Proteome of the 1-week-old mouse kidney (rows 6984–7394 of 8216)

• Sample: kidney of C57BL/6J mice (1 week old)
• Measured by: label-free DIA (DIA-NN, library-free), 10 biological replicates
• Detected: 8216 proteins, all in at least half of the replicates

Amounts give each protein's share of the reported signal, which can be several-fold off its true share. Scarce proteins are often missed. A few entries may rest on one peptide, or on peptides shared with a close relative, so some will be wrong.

Rank	Gene	Accession	Amount (ppm)
6984	Akt3	Q9WUA6	4.1
6985	Zeb1	Q64318	4.1
6986	Naa80	Q9R123	4.1
6987	Gpn3	Q9D3W4	4.1
6988	Manbal	Q9D8X0	4.1
6989	Tm2d2	Q8R0I4	4.1
6990	Kbtbd2	G3X9X1	4.1
6991	Gpat4	Q8K2C8	4.1
6992	Cttnbp2	B9EJA2	4.1
6993	Slc4a2	P13808	4.1
6994	Slc41a3	Q921R8	4.1
6995	Pex11g	Q6P6M5	4.1
6996	Gins3	Q9CY94	4.1
6997	Jmjd8	Q3TA59	4.1
6998	Ralgapa2	A3KGS3	4.1
6999	Ift46	Q9DB07	4.1
7000	Spen	Q62504	4
7001	Cmip	Q9D486	4
7002	Trim21	Q62191	4
7003	Brap	Q99MP8	4
7004	Klhdc4	Q921I2	4
7005	Trpm7	Q923J1	4
7006	Pdrg1	P59048	4
7007	Tcf7	Q00417	4
7008	Apof	Q91V80	4
7009	Chd1	P40201	4
7010	Sirt7	Q8BKJ9	4
7011	Crtc3	Q91X84	4
7012	Gimap5	Q8BWF2	4
7013	Mast1	Q9R1L5	4
7014	Pikfyve	Q9Z1T6	4
7015	Plekha2	Q9ERS5	4
7016	Tex2	Q6ZPJ0	4
7017	Srrm4	Q8BKA3	4
7018	Lifr	P42703	4
7019	Wdr41	Q3UDP0	4
7020	Hmg20b	Q9Z104	4
7021	C2cd2	E9Q3C1	4
7022	Cep68	Q8C0D9	4
7023	Usp38	Q8BW70	4
7024	Atrn	Q9WU60	4
7025	Slc16a3	P57787	4
7026	H2-Q4	Q8HWB2	4
7027	Gata3	P23772	4
7028	Pdcd2l	Q8C5N5	4
7029	Xdh	Q00519	4
7030	Camkmt	Q3U2J5	4
7031	Riok2	Q9CQS5	4
7032	Ero1b	Q8R2E9	4
7033	Nusap1	Q9ERH4	4
7034	Map4k3	Q99JP0	4
7035	Golt1a	Q9DCQ3	4
7036	Dgcr6	O35347	4
7037	Khnyn	Q80U38	4
7038	Pigo	Q9JJI6	4
7039	Galnt4	O08832	4
7040	Gsdmc2	Q2KHK6	4
7041	Fam120b	Q6RI63	3.9
7042	Sacs	Q9JLC8	3.9
7043	Fam151b	D3YUE4	3.9
7044	Agtr1a/Agtr1b	P29754	3.9
7045	Foxo1	Q9R1E0	3.9
7046	Mtmr10	Q7TPM9	3.9
7047	Nsmaf	O35242	3.9
7048	Tmem164	Q6PHN7	3.9
7049	Zhx1	P70121	3.9
7050	Atg2b	Q80XK6	3.9
7051	Trpv2	Q9WTR1	3.9
7052	Ddhd2	Q80Y98	3.9
7053	Atxn1	P54254	3.9
7054	Rap1gap2	Q5SVL6	3.9
7055	Rasef	Q5RI75	3.9
7056	Clstn1	Q9EPL2	3.9
7057	Dennd5b	A2RSQ0	3.9
7058	Cdip1	Q9DB75	3.9
7059	Emp3	O35912	3.9
7060	Nt5dc3	Q3UHB1	3.9
7061	Dapk1	Q80YE7	3.9
7062	Heg1	E9Q7X6	3.9
7063	Rffl	Q6ZQM0	3.9
7064	Krt79	Q8VED5	3.9
7065	Smg9	Q9DB90	3.9
7066	Pam	P97467	3.9
7067	Snrk	Q8VDU5	3.9
7068	Ing3	Q8VEK6	3.9
7069	Lysmd1	Q9D0E3	3.9
7070	Grtp1	Q9D3N8	3.8
7071	Apoc4	Q61268	3.8
7072	Mgat3	Q10470	3.8
7073	Naaladl2	A0A0N4SUJ3	3.8
7074	Borcs7	Q9CRC6	3.8
7075	Itga4	Q00651	3.8
7076	Pigb	Q9JJQ0	3.8
7077	Rif1	Q6PR54	3.8
7078	Cfap410	Q8C6G1	3.8
7079	Wdr72	D3YYM4	3.8
7080	Ccdc80	Q8R2G6	3.8
7081	Rab43	Q8CG50	3.8
7082	Snx15	Q91WE1	3.8
7083	Wdr46	Q9Z0H1	3.8
7084	Rbm12b2	Q66JV4	3.8
7085	Prnp	P04925	3.8
7086	Tomm40l	Q9CZR3	3.8
7087	Etnppl	Q8BWU8	3.8
7088	Ccdc137	Q8R0K4	3.8
7089	Mpp2	Q9WV34	3.8
7090	Elf2	Q9JHC9	3.8
7091	Rbm45	Q8BHN5	3.8
7092	Tm7sf3	Q9CRG1	3.8
7093	Micall2	Q3TN34	3.8
7094	Mthfr	Q9WU20	3.8
7095	Urgcp	Q5NCI0	3.8
7096	Igsf3	Q6ZQA6	3.8
7097	Ranbp6	Q8BIV3	3.8
7098	Rgs3	Q9DC04	3.8
7099	Dmac2	Q9D7K5	3.8
7100	Uba7	Q9DBK7	3.8
7101	Cd5l	Q9QWK4	3.8
7102	Paxip1	Q6NZQ4	3.8
7103	Spc24	Q9D083	3.8
7104	Srgap3	Q812A2	3.7
7105	Srcin1	Q9QWI6	3.7
7106	Pus7l	Q8CE46	3.7
7107	Igkv12-46	A0A140T8P6	3.7
7108	Atm	Q62388	3.7
7109	Cxxc5	Q91WA4	3.7
7110	Apc	Q61315	3.7
7111	Ints15	Q8BGA7	3.7
7112	Dusp22	Q99N11	3.7
7113	Adam22	Q9R1V6	3.7
7114	Yeats4	Q9CR11	3.7
7115	Nos1ap	Q9D3A8	3.7
7116	Wdr59	Q8C0M0	3.7
7117	Med8	Q9D7W5	3.7
7118	Prex1	Q69ZK0	3.7
7119	Cdr2	P97817	3.7
7120	Rapgef2	Q8CHG7	3.7
7121	Mtss2	Q6P9S0	3.7
7122	Ear2	P97425	3.7
7123	Ces2g	E9PV38	3.7
7124	Cmah	Q61419	3.7
7125	Utp23	Q9CX11	3.7
7126	Dnajc28	Q8VCE1	3.7
7127	Mtcl2	E1U8D0	3.7
7128	Impact	O55091	3.7
7129	Mapk8ip3	Q9ESN9	3.7
7130	Chd1l	Q9CXF7	3.7
7131	Akr1c12	Q9JLI0	3.7
7132	Ighv1-15	A0A0A6YXA5	3.7
7133	Calml3	Q9D6P8	3.7
7134	Ap1s3	Q7TN05	3.7
7135	Nsd1	O88491	3.6
7136	Gpcpd1	Q8C0L9	3.6
7137	Pmf1	Q9CPV5	3.6
7138	Cd40	P27512	3.6
7139	Rce1	P57791	3.6
7140	Fbxo45	Q8K3B1	3.6
7141	Serpina10	Q8R121	3.6
7142	Mapkap1	Q8BKH7	3.6
7143	Pigq	Q9QYT7	3.6
7144	Tcp11l2	Q8K1H7	3.6
7145	Slc22a4	Q9Z306	3.6
7146	Nbeal2	Q6ZQA0	3.6
7147	Ccnd3	P30282	3.6
7148	Ap5b1	Q3TAP4	3.6
7149	Il2rg	P34902	3.6
7150	Setd2	E9Q5F9	3.6
7151	Bmpr2	O35607	3.6
7152	Colgalt2	Q6NVG7	3.6
7153	Ppp1r3d	A2AJW4	3.6
7154	Rad54l2	Q99NG0	3.6
7155	Gins1	Q9CZ15	3.6
7156	Ino80	Q6ZPV2	3.6
7157	Cmtm7	Q9ESD6	3.6
7158	Mecom	P14404	3.6
7159	Ak6	Q8VCP8	3.6
7160	Ugt2b35	Q8BJL9	3.6
7161	Rab19	P35294	3.6
7162	Rgl1	Q60695	3.6
7163	Gm43218	A0A0G2JGT0	3.6
7164	Tsen15	Q8R3W5	3.6
7165	Mto1	Q923Z3	3.6
7166	Mcl1	P97287	3.6
7167	Klhl11	Q8CE33	3.6
7168	Ankrd44	B2RXR6	3.6
7169	St6galnac2	P70277	3.6
7170	Gle1	Q8R322	3.6
7171	Ccdc86	Q9JJ89	3.6
7172	Aff4	Q9ESC8	3.5
7173	Rac3	P60764	3.5
7174	Rftn2	Q8CHX7	3.5
7175	Camsap2	Q8C1B1	3.5
7176	Pde8a	O88502	3.5
7177	Irs1	P35569	3.5
7178	Atad2	Q8CDM1	3.5
7179	Epha1	Q60750	3.5
7180	Gtf2h1	Q9DBA9	3.5
7181	Sox13	Q04891	3.5
7182	Wdr19	Q3UGF1	3.5
7183	Irf9	Q61179	3.5
7184	Daglb	Q91WC9	3.5
7185	Gatc	Q8CBY0	3.5
7186	Smc5	Q8CG46	3.5
7187	Galnt16	Q9JJ61	3.5
7188	Pex13	Q9D0K1	3.5
7189	Ipo13	Q8K0C1	3.5
7190	Slc25a44	Q8BGF9	3.5
7191	Actr6	Q9D864	3.5
7192	Anapc11	Q9CPX9	3.5
7193	Znf592	Q8BHZ4	3.5
7194	Isoc2b	Q9DCC7	3.5
7195	Chek2	Q9Z265	3.5
7196	Dalrd3	Q6PJN8	3.5
7197	Ngdn	Q9DB96	3.5
7198	Chrac1	Q9JKP8	3.5
7199	Dnaja4	Q9JMC3	3.5
7200	Tbxa2r	P30987	3.5
7201	Ube2t	Q9CQ37	3.5
7202	Bcl9l	Q67FY2	3.5
7203	Vsig10	D3YX43	3.5
7204	Aff1	O88573	3.5
7205	Chaf1b	Q9D0N7	3.5
7206	Spty2d1	Q68FG3	3.5
7207	Cdc27	A2A6Q5	3.5
7208	Arhgap42	B2RQE8	3.5
7209	Prmt7	Q922X9	3.5
7210	Ctso	Q8BM88	3.4
7211	Col6a5	A6H584	3.4
7212	Med11	Q9D8C6	3.4
7213	Cuedc1	Q8R3V6	3.4
7214	Tcf25	Q8R3L2	3.4
7215	Ciz1	Q8VEH2	3.4
7216	Ccnd2	P30280	3.4
7217	Flcn	Q8QZS3	3.4
7218	Abhd5	Q9DBL9	3.4
7219	Abt1	Q9QYL7	3.4
7220	Cfap418	Q3UJP5	3.4
7221	Tsc1	Q9EP53	3.4
7222	Pid1	Q3UBG2	3.4
7223	Cnot8	Q9D8X5	3.4
7224	Med24	Q99K74	3.4
7225	Syngap1	F6SEU4	3.4
7226	Kdm1b	Q8CIG3	3.4
7227	Arhgap26	Q6ZQ82	3.4
7228	Hsd3b7	Q9EQC1	3.4
7229	Vav2	Q60992	3.4
7230	Polr1f	Q78WZ7	3.4
7231	Tpsb2	P21845	3.4
7232	Nbeal1	E9PYP2	3.4
7233	Yrdc	Q3U5F4	3.4
7234	Btbd1	P58544	3.4
7235	Gxylt1	Q3UHH8	3.4
7236	Znf143	O70230	3.4
7237	Ercc6l	Q8BHK9	3.4
7238	Foxo3	Q9WVH4	3.4
7239	Tmem39b	Q810L4	3.4
7240	Comp	Q9R0G6	3.4
7241	Usp30	Q3UN04	3.4
7242	Fbxw17	Q8CFE8	3.4
7243	Pde4d	Q01063	3.4
7244	Snx16	Q8C080	3.4
7245	Dcun1d2	Q8BZJ7	3.4
7246	Dhx34	Q9DBV3	3.4
7247	Casc3	Q8K3W3	3.4
7248	Tut1	Q8R3F9	3.4
7249	Foxj2	Q9ES18	3.4
7250	Rbm19	Q8R3C6	3.3
7251	Smyd2	Q8R5A0	3.3
7252	F2r	P30558	3.3
7253	Dnase2	P56542	3.3
7254	Cep97	Q9CZ62	3.3
7255	Fbxo38	Q8BMI0	3.3
7256	Znf800	Q0VEE6	3.3
7257	Gldn	Q8BMF8	3.3
7258	Zdhhc21	Q9D270	3.3
7259	Cibar2	Q3V2J0	3.3
7260	Stau2	Q8CJ67	3.3
7261	Col11a2	Q64739	3.3
7262	Nsmce3	Q9CPR8	3.3
7263	Ghdc	Q99J23	3.3
7264	Rnf25	Q9QZR0	3.3
7265	Supt7l	Q9CZV5	3.3
7266	Mpg	Q04841	3.3
7267	F8a1	Q00558	3.3
7268	Dock5	B2RY04	3.3
7269	Mon1b	Q8BMQ8	3.3
7270	Arfrp1	Q8BXL7	3.3
7271	Mtfr1	Q99MB2	3.3
7272	Ddx52	Q8K301	3.3
7273	Scube2	Q9JJS0	3.3
7274	Bin3	Q9JI08	3.3
7275	Pcdhgc3	Q91XX1	3.3
7276	Kctd17	E0CYQ0	3.3
7277	Prpf40b	Q80W14	3.3
7278	Hycc1	Q6P9N1	3.3
7279	Hk2	O08528	3.3
7280	Samd4a	Q8CBY1	3.3
7281	Mapk7	Q9WVS8	3.3
7282	Lrch2	Q3UMG5	3.3
7283	Sft2d1	Q5SSN7	3.3
7284	Mpdz	Q8VBX6	3.3
7285	Ric1	Q69ZJ7	3.3
7286	Med20	Q9R0X0	3.3
7287	Gramd4	Q8CB44	3.3
7288	Inpp4a	Q9EPW0	3.3
7289	Zbed3	Q9D0L1	3.3
7290	Ddx59	Q9DBN9	3.3
7291	Kdm5c	P41230	3.3
7292	Chn1	Q91V57	3.3
7293	Tmem129	Q8K304	3.2
7294	Tyw3	Q8BSA9	3.2
7295	Akap6	E9Q9K8	3.2
7296	Hmgn3	Q9DCB1	3.2
7297	Rdh12	Q8BYK4	3.2
7298	Cndp1	Q8BUG2	3.2
7299	Dhx37	Q6NZL1	3.2
7300	Gas2l1	Q8JZP9	3.2
7301	Cdr2l	A2A6T1	3.2
7302	Slc35e1	Q8CD26	3.2
7303	Gfod2	Q9CYH5	3.2
7304	Unc93b1	Q8VCW4	3.2
7305	Mpzl2	O70255	3.2
7306	Ildr2	B5TVM2	3.2
7307	Rgcc	Q9DBX1	3.2
7308	Hdac8	Q8VH37	3.2
7309	Slc17a1	Q61983	3.2
7310	Slc9a8	Q8R4D1	3.2
7311	Ap4e1	Q80V94	3.2
7312	Rsl24d1	Q99L28	3.2
7313	Rufy2	Q8R4C2	3.2
7314	Helz	Q6DFV5	3.2
7315	Ets1	P27577	3.2
7316	Dhrsx	Q8VBZ0	3.2
7317	Ccnt1	Q9QWV9	3.2
7318	Enpp2	Q9R1E6	3.2
7319	Pcp4l1	Q6W8Q3	3.2
7320	Rbm34	Q8C5L7	3.1
7321	Rasal2	E9PW37	3.1
7322	Arid4a	F8VPQ2	3.1
7323	Pick1	Q62083	3.1
7324	Ccn3	Q64299	3.1
7325	Cmklr1	P97468	3.1
7326	Wdfy2	Q8BUB4	3.1
7327	Arhgef9	Q3UTH8	3.1
7328	Tpst2	O88856	3.1
7329	Stat2	Q9WVL2	3.1
7330	Gprasp1	Q5U4C1	3.1
7331	Fmo4	Q8VHG0	3.1
7332	Rint1	Q8BZ36	3.1
7333	Aptx	Q7TQC5	3.1
7334	Dmwd	Q08274	3.1
7335	Anks3	Q9CZK6	3.1
7336	S1pr2	P52592	3.1
7337	Aatf	Q9JKX4	3.1
7338	Yju2	Q9D6J3	3.1
7339	Sirt1	Q923E4	3.1
7340	Lamc3	Q9R0B6	3.1
7341	Slc20a2	Q80UP8	3.1
7342	Dnajc21	E9Q8D0	3.1
7343	Pag1	Q3U1F9	3.1
7344	2310061I04Rik	B8JJ69	3.1
7345	Slc15a4	Q91W98	3.1
7346	Arl6ip6	Q8BH07	3.1
7347	Plk1	Q07832	3.1
7348	Dennd11	Q3UHG7	3.1
7349	Smim15	Q3UTD9	3.1
7350	Ube2s	Q921J4	3.1
7351	5430403G16Rik	A0A1B0GRI2	3.1
7352	Trpm4	Q7TN37	3.1
7353	Znf771	Q8BJ90	3.1
7354	Fam168a	Q8BGZ2	3.1
7355	Patz1	Q5NBY9	3.1
7356	Kiaa0513	Q8R0A7	3.1
7357	Ep400	Q8CHI8	3.1
7358	Nt5m	Q8VCE6	3.1
7359	Tcea3	P23881	3.1
7360	Antxr1	Q9CZ52	3.1
7361	Scarf1	Q5ND28	3
7362	Cdc42se1	Q8BHL7	3
7363	Usp40	Q8BWR4	3
7364	Tbx2	Q60707	3
7365	Galnt14	Q8BVG5	3
7366	Parp2	O88554	3
7367	Cnksr3	Q8BMA3	3
7368	Bfar	Q8R079	3
7369	Pax2	P32114	3
7370	Alg3	Q8K2A8	3
7371	Tcf3	P15806	3
7372	Mtrf1l	Q8BJU9	3
7373	Ap4b1	Q9WV76	3
7374	Whr1	Q9JHN8	3
7375	Gria4	Q9Z2W8	3
7376	Kntc1	Q8C3Y4	3
7377	Ophn1	Q99J31	3
7378	Scnn1b	Q9WU38	3
7379	Epha4	Q03137	3
7380	Psen2	Q61144	3
7381	Ralgps2	Q9ERD6	3
7382	Rhbdf1	Q6PIX5	3
7383	Slit2	Q9R1B9	3
7384	Slc1a4	O35874	3
7385	Lrrc8d	Q8BGR2	3
7386	Ap5m1	Q8BJ63	3
7387	Usp6nl	Q80XC3	3
7388	Znf629	Q6A085	3
7389	Slc12a6	Q924N4	3
7390	Tshz1	Q5DTH5	3
7391	Rhpn1	Q61085	3
7392	Ttc3	O88196	3
7393	Ctu1	Q99J10	3
7394	N4bp2	F8VQG7	3